## ZMO2012, Carrier domain-containing protein in Zymomonas mobilis

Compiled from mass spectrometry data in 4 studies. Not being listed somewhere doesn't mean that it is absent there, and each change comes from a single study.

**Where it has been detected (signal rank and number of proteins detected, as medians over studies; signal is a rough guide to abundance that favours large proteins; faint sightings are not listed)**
• cultured cells [rank 980 of 1500 (3 studies, 730 to 1000)]

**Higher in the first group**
• sucrose-adapted growth vs glucose growth — extracellular fraction (culture supernatant) of Zymomonas mobilis ZM4 expressing Caulobacter crescentus glycosyl hydrolase GH3 — 1.7× (n=3)
• 50% hydrolysate vs minimal medium — Zymomonas mobilis ZM4 cultures grown anaerobically — 1.6× (n=3)
• 100% hydrolysate vs minimal medium — Zymomonas mobilis ZM4 cultures grown anaerobically — 2.1× (n=3)

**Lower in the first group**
• cellobiose-adapted growth vs glucose growth — cell pellets of Zymomonas mobilis ZM4 expressing Caulobacter crescentus glycosyl hydrolase GH3 — 3× (n=3)
• sucrose-adapted growth vs glucose growth — cell pellets of Zymomonas mobilis ZM4 expressing Caulobacter crescentus glycosyl hydrolase GH3 — 1.6× (n=3)
• aerobic vs anaerobic growth, rich medium, growth phase — Zymomonas mobilis ZM4 cells grown in rich medium with glucose — 1.8× (n=3)
• aerobic vs anaerobic growth, rich medium, stationary phase — Zymomonas mobilis ZM4 cells grown in rich medium with glucose — 2.6× (n=3)